**Homo sapiens 3-hydroxy-3-methylglutaryl-coenzyme A reductase (HMGCR) (entries 1 to 169 of 339)**

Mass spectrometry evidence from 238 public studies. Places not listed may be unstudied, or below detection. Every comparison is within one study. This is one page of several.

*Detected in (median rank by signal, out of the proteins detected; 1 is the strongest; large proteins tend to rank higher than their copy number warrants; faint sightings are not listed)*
MEL202 R625G-DEG cells | rank 1500 of 7900 (1 study)
N/TERT-1 keratinocytes | rank 1700 of 6900 (1 study)
mammary xenograft tumor (Homo sapiens with Mus musculus) | rank 1900 of 8300 (1 study)
OCI-Ly1 cells | rank 2000 of 7900 (1 study)
CD4+ T cells | rank 2100 of 7700 (1 study)
cervical squamous cell carcinoma cells | rank 2100 of 6300 (1 study)
HFFF-TERT fibroblasts (Homo sapiens with human cytomegalovirus) | rank 2100 of 5800 (1 study)
MD55A3 cells | rank 2400 of 7700 (1 study)
colorectal cancer organoids | rank 2300 of 6400 (1 study)
Caco-2 cells | rank 2500 of 7100 (2 studies, 1400 to 3700)
metastatic pancreatic ductal adenocarcinoma tumor | rank 2600 of 7000 (1 study)
MOLT-4 cells | rank 2200 of 5000 (1 study)
THP-1 macrophages (Homo sapiens with Vaccinia virus) | rank 2700 of 7200 (1 study)
Huh7 cells (Homo sapiens with Severe acute respiratory syndrome coronavirus 2) | rank 2400 of 5900 (2 studies, 2300 to 2600)
SaOS-2 cells | rank 2700 of 7000 (1 study)
OMM2.5 cells | rank 1900 of 3400 (1 study)
KBM-7 cells | rank 2900 of 7500 (1 study)
naive pluripotent stem cells | rank 2200 of 4300 (1 study)
293T cells (Homo sapiens with Severe acute respiratory syndrome coronavirus 2) | rank 3000 of 7600 (1 study)
293T cells | rank 3000 of 7600 (1 study)
THP-1 macrophages | rank 2700 of 6300 (2 studies, 1700 to 3800)
blastocyst | rank 2700 of 5800 (1 study)
T cells | rank 2500 of 4900 (2 studies, 1900 to 3100)
fibroblasts (Homo sapiens with human cytomegalovirus) | rank 3000 of 6600 (1 study)
embryoid bodies | rank 3200 of 7200 (1 study)
glioma stem cells | rank 3400 of 8500 (2 studies, 3300 to 3600)
granulosa cells | rank 2700 of 5200 (2 studies, 2300 to 3100)
Huh7 cells | rank 3300 of 7900 (6 studies, 1500 to 4900)
iPSC-derived cortical neurons | rank 2600 of 4600 (1 study)
trophectoderm-like cells | rank 3500 of 8600 (1 study)
LS1034 cells | rank 3400 of 7900 (1 study)
TT cells | rank 3400 of 8100 (1 study)
embryonic stem cells | rank 3400 of 8100 (4 studies, 2100 to 6300)
hepatocytes | rank 2700 of 5100 (1 study)
neural stem cells | rank 3500 of 8400 (2 studies, 1800 to 5200)
iPSC-derived neural cells | rank 3500 of 8300 (1 study)
cultured breast cell line | rank 3300 of 6900 (1 study)
HT-1080 cells | rank 3600 of 8500 (2 studies, 3400 to 3800)
induced pluripotent stem cells | rank 3500 of 7800 (11 studies, middle half 2700 to 4300)
CuFi-5 cells | rank 2400 of 3700 (1 study)
Ishikawa cells | rank 3300 of 6800 (1 study)
HCT-15 cells | rank 3000 of 5400 (1 study)
NCI-H929 cells | rank 3800 of 8500 (1 study)
Mast97 cells | rank 3900 of 8700 (1 study)
PANC-1 cells | rank 3400 of 6600 (3 studies, 2100 to 5500)
Huh7 cells (Homo sapiens with SARS coronavirus) | rank 3400 of 6500 (1 study)
HBEC3-KT cells | rank 2900 of 4600 (1 study)
Calu-3 cells | rank 3600 of 7400 (1 study)
Flp-In T-REx 293 cells | rank 3800 of 8300 (1 study)
HEK293 cells | rank 4000 of 8700 (5 studies, 3000 to 6100)
liver | rank 3500 of 6700 (2 studies, 3300 to 3700)
MCF7 cells | rank 3800 of 7900 (8 studies, middle half 2900 to 4600)
MAST109 cells | rank 4000 of 8700 (1 study)
induced hepatocytes | rank 3300 of 5900 (1 study)
induced neurons | rank 3800 of 7600 (3 studies, 3700 to 3900)
Caco-2 cells (Homo sapiens with Severe acute respiratory syndrome coronavirus 2) | rank 3800 of 7400 (1 study)
LS174T cells | rank 3400 of 6000 (1 study)
HFFF-TERT fibroblasts (Homo sapiens with Human betaherpesvirus 5) | rank 3700 of 7000 (2 studies, 2400 to 5100)
urothelial cells (Homo sapiens with BK polyomavirus) | rank 3900 of 7500 (1 study)
liver spheroids | rank 3500 of 5900 (1 study)
skin organoid epidermis | rank 3800 of 7100 (1 study)
mesenchymal stem cells | rank 3700 of 6800 (1 study)
PL-21 cells | rank 3400 of 5700 (1 study)
MDA-MB-231 cells | rank 4400 of 9400 (1 study)
LX-2 cells | rank 3900 of 7300 (2 studies, 3300 to 4500)
LNCaP cells | rank 3600 of 6400 (2 studies, 2000 to 5300)
DLD-1 cells | rank 4000 of 7800 (2 studies, 3700 to 4300)
22Rv1 cells | rank 3900 of 7300 (1 study)
iPSC-derived neuronal cells | rank 4000 of 7600 (1 study)
urothelial cells | rank 4000 of 7500 (1 study)
bone marrow mesenchymal stem cells | rank 3900 of 7100 (1 study)
SK-N-BE(2) cells (Homo sapiens with Human alphaherpesvirus 3) | rank 3500 of 5600 (1 study)
SU.86.86 cells | rank 4200 of 7900 (1 study)
renal proximal tubular epithelial cells (Homo sapiens with BK polyomavirus) | rank 4100 of 7500 (1 study)
neural progenitor cells | rank 4100 of 7500 (2 studies, 3900 to 4400)
iPSC-derived neurons | rank 3900 of 6600 (5 studies, 1300 to 5700)
foreskin fibroblasts | rank 4100 of 7200 (1 study)
osteosarcoma cells | rank 4100 of 7100 (1 study)
HFFF2 cells (Homo sapiens with Human betaherpesvirus 5) | rank 4000 of 6800 (1 study)
Calu-3 cells (Homo sapiens with Severe acute respiratory syndrome coronavirus 2) | rank 4200 of 7400 (1 study)
cancer cell lines | rank 4000 of 6600 (1 study)
JJN-3 cells | rank 4500 of 8400 (1 study)
retinal pigment epithelium | rank 4200 of 7100 (1 study)
PEO1 cells | rank 3900 of 6300 (1 study)
Huh7 cells (Homo sapiens with MERS coronavirus) | rank 4100 of 6900 (1 study)
D283 Med cells | rank 4900 of 9600 (1 study)
kidney tubular epithelial cells | rank 4800 of 9200 (1 study)
HEK293T cells | rank 4200 of 7200 (7 studies, 3300 to 6100)
CD8+ CAR-T cells | rank 4000 of 6400 (1 study)
HPAC cells | rank 3900 of 6100 (1 study)
MM6 cells | rank 3900 of 5900 (1 study)
RKO cells | rank 4200 of 7100 (2 studies, 3900 to 4600)
Mono-Mac-6 cells | rank 3900 of 6000 (1 study)
GP2d cells | rank 4000 of 6200 (1 study)
A673 cells | rank 4100 of 6300 (1 study)
BT-549 cells | rank 4400 of 7500 (1 study)
OV231 cells | rank 4400 of 7200 (1 study)
SW1463 cells | rank 4800 of 8600 (1 study)
KYSE-270 cells | rank 4700 of 8300 (1 study)
HepG2 cells | rank 4700 of 7900 (8 studies, middle half 3900 to 4900)
Kasumi-1 cells | rank 4100 of 5900 (1 study)
HAP1 cells | rank 4600 of 7200 (5 studies, 1200 to 6100)
gastric cancer cell lines | rank 4700 of 7500 (1 study)
MIA PaCa-2 cells | rank 5000 of 8600 (1 study)
U937 cells | rank 4700 of 7300 (1 study)
proximal tubular epithelial cells | rank 4400 of 6400 (1 study)
renal proximal tubular epithelial cells | rank 4800 of 7500 (1 study)
Ramos cells | rank 4600 of 6800 (1 study)
fibroblasts | rank 4900 of 7600 (1 study)
RC-K8 cells | rank 5000 of 7800 (1 study)
BE(2)-C cells | rank 4900 of 7400 (1 study)
EBC-1 cells | rank 4800 of 7100 (1 study)
HCT116 cells | rank 5100 of 7900 (4 studies, 2600 to 5900)
LS180 cells | rank 6000 of 11000 (1 study)
HT-29 cells | rank 5500 of 9100 (3 studies, 3500 to 6200)
osteoblasts | rank 4800 of 7100 (1 study)
articular chondrocytes | rank 4900 of 7200 (1 study)
LM2 cells | rank 5000 of 7400 (1 study)
SK-MEL-28 cells | rank 6100 of 11000 (1 study)
COR-L24 cells | rank 5500 of 8500 (1 study)
SW480 cells | rank 5500 of 8500 (1 study)
Jurkat cells | rank 5500 of 8400 (3 studies, 4600 to 5900)
cultured cancer cells | rank 5600 of 8300 (1 study)
ARPE-19 cells | rank 5600 of 8300 (1 study)
KCNR cells | rank 5800 of 8700 (1 study)
A375 cells | rank 6000 of 9000 (1 study)
T-REx-293 cells | rank 6000 of 8900 (1 study)
prostate cancer cells | rank 6500 of 9600 (1 study)
MDA-MB-468 cells | rank 7500 of 11000 (1 study)

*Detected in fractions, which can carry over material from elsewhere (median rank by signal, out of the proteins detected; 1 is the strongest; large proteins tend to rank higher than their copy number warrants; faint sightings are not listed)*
HEK293F cells, sucrose cushion pellet | rank 250 of 2000 (1 study)
HEK293T cells, REEP5-positive ER membrane vesicles | rank 520 of 3700 (1 study)
adipocytes, mitochondria | rank 440 of 2000 (1 study)
THP-1 macrophages, lipid droplets | rank 440 of 1600 (1 study)
H1299 cells, nuclear inclusions | rank 870 of 3300 (1 study)

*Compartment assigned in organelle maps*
endoplasmic reticulum | liver, HEK293 cells, SGBS adipocytes, THP-1 cells, iNeurons, CFBE41o- cells

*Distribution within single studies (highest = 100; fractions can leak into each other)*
MCF7 cells 100, CAL-51 cells 88, HCC38 cells 66, HCC1419 cells 45, down to SUM149PT cells 33
HCC2157 cells 100, BT-549 cells 79, HCC1599 cells 49, SUM185PE cells 45, down to MDA-MB-468 cells 36
induced pluripotent stem cells 100, embryoid bodies 39, foreskin fibroblasts 25
induced pluripotent stem cells 100, HT-29 cells 46, RKO cells 38
embryonic stem cells 100, embryoid bodies 66, foreskin fibroblasts 52
embryonic stem cells 100, embryoid bodies 50, foreskin fibroblasts 31
Kasumi-10 cells 100, MOLT-4 cells 92, Jurkat cells 70, ALL-PO cells 62, down to MOLT-14 cells 24
TT cells 100, SU.86.86 cells 61, KYSE-270 cells 42, COR-L24 cells 32
CAL-33 cells 100, HEK293T cells 42, SK-N-AS cells 36, Jurkat cells 32
PLC/PRF/5 cells 100, Huh7 cells 79, HuH-6 cells 75, HuH-1 cells 41, down to PH5CH hepatocytes 5
PLC/PRF/5 cells 100, Huh7 cells 78, Huh-6 cells 75, HuH-1 cells 41, down to PH5CM-LTb1 cells 4
fractions of HEK293T cells: REEP5-positive ER membrane vesicles 100, microsomes 15, whole 6
fractions of HEK293T cells: SEC61b-positive ER membrane vesicles 100, microsomes 14, whole 6

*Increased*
human A549 cells | influenza A virus infection (18 h) vs mock | 3.6x (n=3)
human A673 Ewing sarcoma cells | 3D culture vs 2D adherent culture, control shGFP cells | 1.6x (n=3)
adrenal gland tissue from children | adrenocortical tumour vs normal adrenal tissue | 2.3x (n=32)
human acute myeloid leukaemia cells | TGS1 knockdown vs control shRNA | 1.7x (n=3)
differentiated polarized monolayers of human ARPE-19 cells | LPS (24 h) vs untreated | 1.3x (n=3)
human ASC/TERT1 adipose-derived mesenchymal stem cells carrying an empty vector | osteogenic induction for 14 days vs growth medium (day 0), mock control cells | quantified only in mock day 14 (n=3)
primary B cells isolated from human peripheral blood and cultured | EBV infection (2 days) vs uninfected | 4.7x (n=3)
primary B cells isolated from human peripheral blood and cultured | EBV infection (4 days) vs uninfected | 1.9x (n=3)
primary B cells isolated from human peripheral blood and cultured | EBV infection (7 days) vs uninfected | 2.4x (n=3)
primary B cells isolated from human peripheral blood and cultured | EBV infection (14 days) vs uninfected | 2.4x (n=3)
primary B cells isolated from human peripheral blood and cultured | EBV infection (28 days) vs uninfected | 2.5x (n=3)
human BE(2)-C MYCN-amplified neuroblastoma cells | DPI vs untreated | 2.8x (n=3)
human BE(2)-C MYCN-amplified neuroblastoma cells | MitoQ plus DPI vs untreated | 2.8x (n=3)
human BE(2)-C neuroblastoma cells | metabolite adjuvants vs without adjuvants | 1.5x (n=3)
primary human intrahepatic cholangiocytes grown in culture | 1 µM Compound X (18 h) vs DMSO vehicle | 3.3x (n=3)
primary human intrahepatic cholangiocytes grown in culture | 3 µM Compound X (18 h) vs DMSO vehicle | 4.2x (n=3)
primary human coronary artery endothelial cells cultured for 7 days | 1% O2 vs 20% O2 for 7 days | quantified only in 1% O2 (n=5)
cultured human cells | covalent PIN1 inhibitor CL41 vs DMSO | 1.3x (n=2)
cultured human cells | covalent PIN1 inhibitor CL71 vs DMSO | 1.6x (n=2)
cultured human cells | covalent PIN1 inhibitor CL74 vs DMSO | 1.4x (n=2)
cultured human cells (FamC set) | Torin plus ATR inhibitor vs Torin alone | 2.6x (n=4)